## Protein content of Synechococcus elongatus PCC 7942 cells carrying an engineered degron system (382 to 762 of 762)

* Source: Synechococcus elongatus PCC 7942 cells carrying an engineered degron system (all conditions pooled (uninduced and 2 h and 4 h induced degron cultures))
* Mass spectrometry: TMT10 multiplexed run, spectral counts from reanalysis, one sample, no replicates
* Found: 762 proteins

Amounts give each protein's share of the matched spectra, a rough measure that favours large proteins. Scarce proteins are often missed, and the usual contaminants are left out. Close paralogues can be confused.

Rank	Symbol	Protein	Amount (%)
382	rplI	Large ribosomal subunit protein bL9	0.073
383	fbp	Fructose-1,6-bisphosphatase class 1	0.073
384	Synpcc7942_0442	Ammonium transporter	0.073
385	Synpcc7942_2044	PRC-barrel domain-containing protein	0.073
386	Synpcc7942_1125	CheA signal transduction histidine kinases, no good domain identification	0.073
387	aroB	3-dehydroquinate synthase	0.073
388	clpP3	ATP-dependent Clp protease proteolytic subunit 3	0.073
389	chlD	Magnesium-chelatase subunit ChlD	0.073
390	Synpcc7942_2323	Glutaredoxin	0.065
391	Synpcc7942_0910	TPR repeat	0.065
392	accB	Biotin carboxyl carrier protein of acetyl-CoA carboxylase	0.065
393	sek0024	Small ribosomal subunit protein uS14	0.065
394	SEM0025	CBS	0.065
395	Synpcc7942_0090	Transcriptional regulator, GntR family	0.065
396	Synpcc7942_0370	O-acetylhomoserine/O-acetylserine sulfhydrylase	0.065
397	Synpcc7942_1508	SPOR domain-containing protein	0.065
398	Synpcc7942_0951	Probable nicotinate-nucleotide pyrophosphorylase [carboxylating]	0.065
399	cysC	Adenylyl-sulfate kinase	0.065
400	Synpcc7942_2395	Uncharacterized protein	0.065
401	Synpcc7942_0864	DNA recombination-mediator protein A	0.065
402	Synpcc7942_0747	Phage tail sheath protein	0.065
403	Synpcc7942_0623	Thioredoxin reductase	0.065
404	bipA	Large ribosomal subunit assembly factor BipA	0.065
405	Synpcc7942_0612	Citrate synthase	0.065
406	thiG	Thiazole synthase	0.065
407	nusG	Transcription termination/antitermination protein NusG	0.065
408	purT	Formate-dependent phosphoribosylglycinamide formyltransferase	0.065
409	rpmB	Large ribosomal subunit protein bL28	0.065
410	Synpcc7942_1916	Signal peptide peptidase A. Serine peptidase. MEROPS family S49	0.065
411	hisA	1-(5-phosphoribosyl)-5-[(5-phosphoribosylamino)methylideneamino] imidazole-4-carboxamide isomerase	0.065
412	Synpcc7942_B2647	ANL23	0.065
413	Synpcc7942_2306	Heat shock protein DnaJ-like	0.065
414	argF	Ornithine carbamoyltransferase	0.065
415	topA	DNA topoisomerase 1	0.065
416	pyrE	Orotate phosphoribosyltransferase	0.065
417	ddl	D-alanine--D-alanine ligase	0.065
418	hpf	Ribosome hibernation promoting factor	0.065
419	rplR	Large ribosomal subunit protein uL18	0.065
420	ndhI	NAD(P)H-quinone oxidoreductase subunit I	0.065
421	Synpcc7942_0499	Hydroxyneurosporene-O-methyltransferase	0.065
422	Synpcc7942_0089	Carboxymethylenebutenolidase	0.057
423	Synpcc7942_0255	ATPase	0.057
424	SEB0024	Phospho-2-dehydro-3-deoxyheptonate aldolase	0.057
425	Synpcc7942_0622	ATPase	0.057
426	Synpcc7942_1156	PD-(D/E)XK endonuclease-like domain-containing protein	0.057
427	tpiA	Triosephosphate isomerase	0.057
428	infC	Translation initiation factor IF-3	0.057
429	speE	Polyamine aminopropyltransferase	0.057
430	murD	UDP-N-acetylmuramoylalanine--D-glutamate ligase	0.057
431	hemA	Glutamyl-tRNA reductase	0.057
432	Synpcc7942_1721	PBS lyase HEAT-like repeat	0.057
433	Synpcc7942_1429	ORF 3	0.057
434	rpsT	Small ribosomal subunit protein bS20	0.057
435	murF	UDP-N-acetylmuramoyl-tripeptide--D-alanyl-D-alanine ligase	0.057
436	rpsO	Small ribosomal subunit protein uS15	0.057
437	Synpcc7942_1737	Iron-regulated ABC transporter permease protein SufD	0.057
438	murE	UDP-N-acetylmuramoyl-L-alanyl-D-glutamate--2,6-diaminopimelate ligase	0.057
439	panC/cmk	Bifunctional pantoate ligase/cytidylate kinase	0.057
440	mtnP	S-methyl-5'-thioadenosine phosphorylase	0.057
441	Synpcc7942_1338	DUF3747 domain-containing protein	0.057
442	proC	Pyrroline-5-carboxylate reductase	0.057
443	Synpcc7942_1562	ADP-ribosylglycohydrolase-like	0.057
444	Synpcc7942_1297	Malate dehydrogenase (Oxaloacetate decarboxylating)	0.057
445	Synpcc7942_0399	Zn-dependent hydrolase	0.057
446	Synpcc7942_0369	Flavin-containing monoamine oxidase	0.057
447	Synpcc7942_0301	Single-stranded DNA-binding protein	0.057
448	rpaA	DNA-binding dual master transcriptional regulator RpaA	0.057
449	sek0031	Magnesium protoporphyrin IX methyltransferase	0.057
450	Synpcc7942_0128	DUF3084 domain-containing protein	0.057
451	cheY	CheY	0.057
452	pgl	6-phosphogluconolactonase	0.057
453	Synpcc7942_1131	Ferredoxin-thioredoxin reductase variable subunit	0.057
454	Synpcc7942_1515	Protein serine/threonine phosphatase	0.057
455	raf1	RuBisCO accumulation factor 1	0.057
456	purM	Phosphoribosylformylglycinamidine cyclo-ligase	0.057
457	rpsR	Small ribosomal subunit protein bS18	0.057
458	Synpcc7942_0971	Rho termination factor-like N-terminal domain-containing protein	0.057
459	Synpcc7942_1451	Biotin carboxylase	0.057
460	Synpcc7942_2388	Oxalate decarboxylase	0.057
461	fmt	Methionyl-tRNA formyltransferase	0.057
462	lysS	Lysine--tRNA ligase	0.057
463	glyQ	Glycine--tRNA ligase alpha subunit	0.057
464	nblR	Response regulator NblR	0.057
465	Synpcc7942_1620	Uncharacterized AAA domain-containing protein ycf46	0.057
466	irpA	Iron-regulated protein A	0.057
467	clpB2	Chaperone protein ClpB 2	0.057
468	Synpcc7942_2282	histidine kinase	0.057
469	prfA	Peptide chain release factor 1	0.057
470	Synpcc7942_2152	Multidrug resistance protein MdtA-like alpha-helical hairpin domain-containing protein	0.057
471	Synpcc7942_2119	RNA methyltransferase TrmH, group 3	0.057
472	Synpcc7942_1905	Cyclic nucleotide-binding domain (cNMP-BD) protein	0.057
473	Synpcc7942_1773	Uncharacterized protein	0.049
474	Synpcc7942_2358	Nitrilase-like	0.049
475	Synpcc7942_2148	ATPase	0.049
476	Synpcc7942_2086	Cytochrome b6-f complex subunit PetP	0.049
477	Synpcc7942_2085	Probable anion transporting ATPase	0.049
478	hisI	Histidine biosynthesis bifunctional protein HisIE	0.049
479	atpC	ATP synthase epsilon chain	0.049
480	trpS	Tryptophan--tRNA ligase	0.049
481	Synpcc7942_1256	Glutathione S-transferase	0.049
482	Synpcc7942_0071	Pleiotropic regulatory protein-like	0.049
483	ispE	4-diphosphocytidyl-2-C-methyl-D-erythritol kinase	0.049
484	mtnD	Acireductone dioxygenase	0.049
485	rpoZ	DNA-directed RNA polymerase subunit omega	0.049
486	Synpcc7942_2346	HAD-superfamily subfamily IA	0.049
487	Synpcc7942_2583	DUF3386 domain-containing protein	0.049
488	SEF0045	6-carboxy-5,6,7,8-tetrahydropterin synthase	0.049
489	ndhO	NAD(P)H-quinone oxidoreductase subunit O	0.049
490	cynS	Cyanate hydratase	0.049
491	dps	DNA protection during starvation protein	0.049
492	Synpcc7942_0040	7,8-dihydroneopterin aldolase	0.049
493	Synpcc7942_0101	Type 2 NADH dehydrogenase	0.049
494	tatA	Sec-independent protein translocase protein TatA	0.049
495	Synpcc7942_0339	DUF3326 domain-containing protein	0.049
496	psb27	Photosystem II lipoprotein Psb27	0.049
497	Synpcc7942_0459	S-(hydroxymethyl)glutathione dehydrogenase	0.049
498	folD	Bifunctional protein FolD	0.049
499	hisG	ATP phosphoribosyltransferase	0.049
500	Synpcc7942_0805	Metallo-beta-lactamase domain-containing protein	0.049
501	purQ	Phosphoribosylformylglycinamidine synthase subunit PurQ	0.049
502	Synpcc7942_0865	Nucleotide-binding protein Synpcc7942_0865	0.049
503	Synpcc7942_0964	Uncharacterized protein	0.049
504	Synpcc7942_1136	Aminopeptidase N	0.049
505	Synpcc7942_2425	Chaperon-like protein for quinone binding in photosystem II	0.049
506	Synpcc7942_2380	Uncharacterized protein	0.049
507	cysA	Sulfate/thiosulfate import ATP-binding protein CysA	0.049
508	Synpcc7942_2451	Type IV pilus assembly protein PilO	0.049
509	Synpcc7942_1621	Elongator protein 3/MiaB/NifB	0.049
510	cysS	Cysteine--tRNA ligase	0.049
511	Synpcc7942_0928	Outer envelope membrane protein	0.049
512	Synpcc7942_0653	Peptidyl-prolyl cis-trans isomerase	0.049
513	sel0037	Telomere resolvase ResT/TelK catalytic domain-containing protein	0.049
514	aldA	Aldehyde dehydrogenase	0.049
515	Synpcc7942_2609	DUF1400 domain-containing protein	0.049
516	Synpcc7942_2588	3-octaprenyl-4hydroxybenzoate decarboxylase	0.049
517	queA	S-adenosylmethionine:tRNA ribosyltransferase-isomerase	0.049
518	Synpcc7942_1274	TPR repeat	0.049
519	Synpcc7942_2339	RfaE bifunctional protein, domain I	0.049
520	Synpcc7942_2326	SIMPL domain-containing protein	0.049
521	Synpcc7942_1915	chorismate mutase	0.049
522	Synpcc7942_1032	Circularly permuted ATP-grasp type 2 domain-containing protein	0.049
523	Synpcc7942_2033	Methyltransferase type 11 domain-containing protein	0.049
524	Synpcc7942_2258	Aminotransferase	0.049
525	Synpcc7942_1124	Exoribonuclease II	0.049
526	ccmK3	Carboxysome shell protein CcmK3	0.049
527	Synpcc7942_1364	Uncharacterized protein	0.049
528	dapA	4-hydroxy-tetrahydrodipicolinate synthase	0.049
529	Synpcc7942_1127	Uncharacterized protein	0.049
530	Synpcc7942_0768	Coenzyme Q (Ubiquinone) biosynthesis protein Coq4	0.049
531	Synpcc7942_0863	DRTGG domain-containing protein	0.049
532	glmU	Bifunctional protein GlmU	0.049
533	Synpcc7942_0561	TPR repeat	0.049
534	argH	Argininosuccinate lyase	0.049
535	Synpcc7942_0776	dimethylallyltranstransferase	0.049
536	cpcT	Chromophore lyase CpcT/CpeT	0.049
537	thrB	Homoserine kinase	0.041
538	Synpcc7942_0988	DUF2488 family protein	0.041
539	devB	DevB	0.041
540	Synpcc7942_0508	Geranylgeranyl reductase	0.041
541	SEF0033	Uncharacterized protein SEF0033	0.041
542	dxs	1-deoxy-D-xylulose-5-phosphate synthase	0.041
543	Synpcc7942_0048	Pilin polypeptide PilA-like	0.041
544	Synpcc7942_0081	RNA-binding S4	0.041
545	Synpcc7942_0296	Peptidase C14 caspase domain-containing protein	0.041
546	rbfA	Ribosome-binding factor A	0.041
547	Synpcc7942_0787	acid phosphatase	0.041
548	Synpcc7942_1019	4-alpha-glucanotransferase	0.041
549	fabH	Beta-ketoacyl-[acyl-carrier-protein] synthase III	0.041
550	thiC	Phosphomethylpyrimidine synthase	0.041
551	Synpcc7942_1268	Phosphoglucomutase	0.041
552	trpC	Indole-3-glycerol phosphate synthase	0.041
553	Synpcc7942_1399	Secretion protein HlyD	0.041
554	petJ	Cytochrome c6	0.041
555	der	GTPase Der	0.041
556	surE	5'-nucleotidase SurE	0.041
557	psb28	Photosystem II reaction center Psb28 protein	0.041
558	glgA	Glycogen synthase	0.041
559	SEE0026	Probable glycosyltransferase	0.041
560	Synpcc7942_2163	Uncharacterized protein	0.041
561	synR	SynR	0.041
562	Synpcc7942_1977	Proton-translocating NADH-quinone oxidoreductase, chain L	0.041
563	Synpcc7942_2005	Anti-sigma K factor RskA C-terminal domain-containing protein	0.041
564	trpB	Tryptophan synthase beta chain	0.041
565	SEA0049	Cell division inhibitor	0.041
566	rpmE	Large ribosomal subunit protein bL31	0.041
567	gcvT	Aminomethyltransferase	0.041
568	Synpcc7942_2369	Hydrophobe/amphiphile efflux-1 HAE1	0.041
569	Synpcc7942_2456	DUF4335 domain-containing protein	0.041
570	Synpcc7942_2513	Photosystem I assembly BtpA	0.041
571	Synpcc7942_1157	DNA 3'-5' helicase	0.041
572	isiB	Flavodoxin	0.041
573	Synpcc7942_0585	PDZ/DHR/GLGF	0.041
574	ccmK2	Carboxysome shell protein CcmK2	0.041
575	Synpcc7942_2307	HNH nuclease domain-containing protein	0.041
576	Synpcc7942_2053	Probable peptidase	0.041
577	Synpcc7942_1965	Exopolyphosphatase	0.041
578	Synpcc7942_1636	4a-hydroxytetrahydrobiopterin dehydratase	0.041
579	dxr	1-deoxy-D-xylulose 5-phosphate reductoisomerase	0.041
580	Synpcc7942_1930	DUF1995 domain-containing protein	0.041
581	Synpcc7942_1925	Probable peptidase	0.041
582	Synpcc7942_1861	Periplasmic binding protein of ABC transporter for natural amino acids	0.041
583	Synpcc7942_0742	Uncharacterized protein	0.041
584	pyrG	CTP synthase	0.041
585	pdxJ	Pyridoxine 5'-phosphate synthase	0.041
586	Synpcc7942_0181	ATPase	0.041
587	rnj	Ribonuclease J	0.041
588	Synpcc7942_0171	cysteine synthase	0.041
589	era	GTPase Era	0.041
590	Synpcc7942_1044	FAD-dependent thymidylate synthase	0.041
591	Synpcc7942_1302	Universal stress protein	0.041
592	Synpcc7942_0293	Uncharacterized protein	0.041
593	valS	Valine--tRNA ligase	0.041
594	lpxD	UDP-3-O-acylglucosamine N-acyltransferase	0.041
595	upp	Uracil phosphoribosyltransferase	0.041
596	Synpcc7942_1246	prolycopene isomerase	0.041
597	Synpcc7942_0317	Uncharacterized protein	0.033
598	Synpcc7942_0313	Pentapeptide repeat	0.033
599	polA	DNA polymerase I	0.033
600	hisB	Imidazoleglycerol-phosphate dehydratase	0.033
601	Synpcc7942_0086	Isoamylase, glycosyl hydrolase family 13	0.033
602	prs	Ribose-phosphate pyrophosphokinase	0.033
603	Synpcc7942_0347	Uncharacterized protein	0.033
604	Synpcc7942_0395	Transposase	0.033
605	Synpcc7942_0452	DUF3155 domain-containing protein	0.033
606	Synpcc7942_0516	C-terminal processing peptidase-2. Serine peptidase. MEROPS family S41A	0.033
607	Synpcc7942_0781	Phosphoenolpyruvate synthase	0.033
608	Synpcc7942_0827	Cobalamin synthesis protein cobW-like	0.033
609	pheA	Prephenate dehydratase	0.033
610	rpmF	Large ribosomal subunit protein bL32	0.033
611	Synpcc7942_1090	TPM domain-containing protein	0.033
612	cpcF	Phycobilisome maturation protein	0.033
613	ORF1	ORF1	0.033
614	SED0024	Uncharacterized protein SED0024	0.033
615	Synpcc7942_2396	HAD-superfamily phosphatase subfamily IIIA	0.033
616	nadA	Quinolinate synthase	0.033
617	cp12	CP12	0.033
618	Synpcc7942_0481	Protease	0.033
619	Synpcc7942_0572	VOC domain-containing protein	0.033
620	Synpcc7942_0761	DUF2971 domain-containing protein	0.033
621	purU	Formyltetrahydrofolate deformylase	0.033
622	rpmI	Large ribosomal subunit protein bL35	0.033
623	sek0041	Uncharacterized protein	0.033
624	Synpcc7942_1943	Cell division protein Ftn2	0.033
625	SEB0016	Translation initiation factor IF-1	0.033
626	dhg2	3-oxoacyl-(Acyl-carrier protein) reductase	0.033
627	SED0021	Integral membrane protein-like	0.033
628	sek0027	SLH domain-containing protein	0.033
629	SEM0033	Uncharacterized protein SEM0033	0.033
630	Synpcc7942_1169	Oligopeptide-binding protein of oligopeptide ABC transporter	0.033
631	Synpcc7942_0966	DNA-binding domain-containing protein	0.033
632	Synpcc7942_1289	Modulator of DNA gyrase	0.033
633	rpmC	Large ribosomal subunit protein uL29	0.033
634	Synpcc7942_2397	DUF3727 domain-containing protein	0.033
635	Synpcc7942_2408	Uncharacterized protein	0.033
636	SEB0018	DhnA	0.033
637	Synpcc7942_0130	Uncharacterized protein	0.033
638	Synpcc7942_1616	YdbS-like PH domain-containing protein	0.033
639	gmd	GDP-mannose 4,6-dehydratase	0.033
640	Synpcc7942_0270	TPR repeat-containing protein Synpcc7942_0270	0.033
641	Synpcc7942_2034	Glycosyltransferase family 28 N-terminal domain-containing protein	0.033
642	Synpcc7942_1904	Hemolysin secretion protein-like	0.033
643	Synpcc7942_1787	SUF system FeS assembly protein	0.033
644	Synpcc7942_1782	Threonine synthase	0.033
645	rpsU	Small ribosomal subunit protein bS21	0.033
646	Synpcc7942_0148	Gluconokinase	0.033
647	Synpcc7942_0216	Zinc-binding oxidoreductase	0.033
648	Synpcc7942_0625	Single-stranded nucleic acid binding R3H	0.033
649	Synpcc7942_0889	Phosphodiester glycosidase domain-containing protein	0.033
650	Synpcc7942_0932	Lipid-A-disaccharide synthase	0.033
651	Synpcc7942_2281	Uncharacterized protein	0.033
652	Synpcc7942_1391	Mg chelatase-related protein	0.033
653	carA	Carbamoyl phosphate synthase small chain	0.033
654	Synpcc7942_1618	Single-stranded nucleic acid binding R3H	0.033
655	Synpcc7942_1926	Hfq-related domain-containing protein	0.033
656	msrA	Peptide methionine sulfoxide reductase MsrA	0.033
657	gcvP	Glycine dehydrogenase (decarboxylating)	0.033
658	Synpcc7942_1919	Transcriptional regulator, XRE family	0.033
659	ubiX	Flavin prenyltransferase UbiX	0.033
660	Synpcc7942_1696	Pirin-like	0.033
661	Synpcc7942_1643	Diguanylate cyclase with GAF sensor	0.033
662	Synpcc7942_1650	Phosphorylase kinase alpha subunit	0.033
663	Synpcc7942_1456	Malonyl CoA-acyl carrier protein transacylase	0.033
664	ribBA	Riboflavin biosynthesis protein RibBA	0.033
665	Synpcc7942_1401	VOC domain-containing protein	0.033
666	Synpcc7942_1377	Metal dependent phosphohydrolase	0.033
667	Synpcc7942_1359	Coenzyme F420 hydrogenase	0.033
668	Synpcc7942_1972	TPR repeat	0.033
669	Synpcc7942_1975	Lipopolysaccharide assembly protein A domain-containing protein	0.033
670	Synpcc7942_2006	Uncharacterized protein	0.033
671	Synpcc7942_2402	Agmatine deiminase	0.024
672	Synpcc7942_2054	Methyltransferase domain-containing protein	0.024
673	Synpcc7942_2134	Cell wall hydrolase/autolysin	0.024
674	Synpcc7942_2139	Probable glutathione S-transferase	0.024
675	Synpcc7942_2253	Glutamate--cysteine ligase, putative	0.024
676	hisS	Histidine--tRNA ligase	0.024
677	Synpcc7942_1607	Probable porin major outer membrane protein	0.024
678	Synpcc7942_2429	Biopolymer transport ExbB like protein	0.024
679	comB	Probable 2-phosphosulfolactate phosphatase	0.024
680	ntcA	Global nitrogen regulator	0.024
681	isiA	Iron stress-induced chlorophyll-binding protein	0.024
682	sasA	Adaptive-response sensory kinase SasA	0.024
683	ppk	Polyphosphate kinase	0.024
684	Synpcc7942_1613	DUF2808 domain-containing protein	0.024
685	Synpcc7942_1394	PDZ/DHR/GLGF	0.024
686	Synpcc7942_1446	Uncharacterized protein	0.024
687	Synpcc7942_0638	lactoylglutathione lyase	0.024
688	psbE	Cytochrome b559 subunit alpha	0.024
689	pur6	N5-carboxyaminoimidazole ribonucleotide mutase	0.024
690	SEA0045	Prepilin-type N-terminal cleavage/methylation domain-containing protein	0.024
691	petD	Cytochrome b6-f complex subunit 4	0.024
692	Synpcc7942_0100	Uncharacterized protein	0.024
693	Synpcc7942_0168	Lipoprotein	0.024
694	Synpcc7942_0198	Type 2 NADH dehydrogenase	0.024
695	Synpcc7942_0233	Uncharacterized protein	0.024
696	Synpcc7942_0319	Hemolysin A	0.024
697	Synpcc7942_0387	tRNA threonylcarbamoyladenosine biosynthesis protein TsaE	0.024
698	Synpcc7942_0486	Dihydroorotase	0.024
699	Synpcc7942_0642	thioredoxin-dependent peroxiredoxin	0.024
700	Synpcc7942_1409	Iron transport system substrate-binding protein	0.024
701	Synpcc7942_0723	Uncharacterized protein	0.024
702	Synpcc7942_0877	Elongator protein 3/MiaB/NifB	0.024
703	Synpcc7942_0960	ATPase	0.024
704	Synpcc7942_1065	DEAD/DEAH box helicase-like	0.024
705	rph	Ribonuclease PH	0.024
706	Synpcc7942_1114	Ribosome biogenesis GTPase A	0.024
707	Synpcc7942_1130	Protein serine/threonine phosphatase	0.024
708	Synpcc7942_1298	Diguanylate cyclase (GGDEF domain)	0.024
709	pyrR	Bifunctional protein PyrR	0.024
710	ndhA	NAD(P)H-quinone oxidoreductase subunit 1	0.024
711	Synpcc7942_1386	Cob(I)yrinic acid a,c-diamide adenosyltransferase	0.024
712	Synpcc7942_0735	DUF2190 family protein	0.024
713	ispH	4-hydroxy-3-methylbut-2-enyl diphosphate reductase	0.024
714	SEC0006	Uncharacterized protein SEC0006	0.024
715	lpxC	UDP-3-O-acyl-N-acetylglucosamine deacetylase	0.024
716	fumC	Fumarate hydratase class II	0.024
717	rqcH	Rqc2 homolog RqcH	0.024
718	speA	Biosynthetic arginine decarboxylase	0.024
719	Synpcc7942_1405	DUF192 domain-containing protein	0.024
720	mnmA	tRNA-specific 2-thiouridylase MnmA	0.024
721	Synpcc7942_1548	Probable amidase	0.024
722	Synpcc7942_1612	proton-translocating NAD(P)(+) transhydrogenase	0.024
723	Synpcc7942_1703	Alpha-mannosidase	0.024
724	Synpcc7942_1738	cysteine desulfurase	0.024
725	Synpcc7942_1873	Two component transcriptional regulator, winged helix family	0.024
726	Synpcc7942_1969	Transcriptional regulator AbrB	0.024
727	gcvH	Glycine cleavage system H protein	0.024
728	Synpcc7942_2103	DUF3291 domain-containing protein	0.024
729	ppc	Phosphoenolpyruvate carboxylase	0.024
730	Synpcc7942_2257	DUF3252 domain-containing protein	0.024
731	Synpcc7942_2350	Translation factor SUA5	0.024
732	Synpcc7942_2435	SAM-dependent methyltransferase	0.024
733	map	Methionine aminopeptidase	0.024
734	Synpcc7942_2455	DUF3038 domain-containing protein	0.024
735	pyrF	Orotidine 5'-phosphate decarboxylase	0.024
736	Synpcc7942_1464	Probable porin	0.024
737	Synpcc7942_0931	Acyl-[acyl-carrier-protein]--UDP-N-acetylglucosamine O-acyltransferase	0.024
738	Synpcc7942_0917	NIL domain-containing protein	0.024
739	sek0043	ATPase	0.024
740	Synpcc7942_0901	Haloalkane dehalogenase	0.024
741	psfR	PsbAI-stimulating factor	0.024
742	SEF0013	Glutathione peroxidase	0.024
743	coaD	Phosphopantetheine adenylyltransferase	0.024
744	accA	Acetyl-coenzyme A carboxylase carboxyl transferase subunit alpha	0.024
745	Synpcc7942_1594	Long-chain acyl-[acyl-carrier-protein] reductase	0.024
746	cpcE	Phycocyanobilin lyase subunit alpha	0.024
747	Synpcc7942_0051	protein O-GlcNAc transferase	0.024
748	Synpcc7942_0076	Extracellular solute-binding protein, family 3	0.024
749	Synpcc7942_0173	inositol-phosphate phosphatase	0.024
750	Synpcc7942_0203	Riboflavin biosynthesis protein RibD	0.024
751	Synpcc7942_0241	23S rRNA (Uracil-5-)-methyltransferase RumA	0.024
752	Synpcc7942_0329	Methyltransferase domain-containing protein	0.024
753	Synpcc7942_0338	Ferredoxin (2Fe-2S)	0.024
754	Synpcc7942_0553	Secretion protein HlyD	0.024
755	hslO	33 kDa chaperonin	0.024
756	Synpcc7942_0567	FAD-binding PCMH-type domain-containing protein	0.024
757	mutS2	Endonuclease MutS2	0.024
758	secE	Protein translocase subunit SecE	0.024
759	ycf4	Photosystem I assembly protein Ycf4	0.024
760	murA	UDP-N-acetylglucosamine 1-carboxyvinyltransferase	0.024
761	Synpcc7942_0874	DEAD/DEAH box helicase-like	0.024
762	parA	ANL32	0.024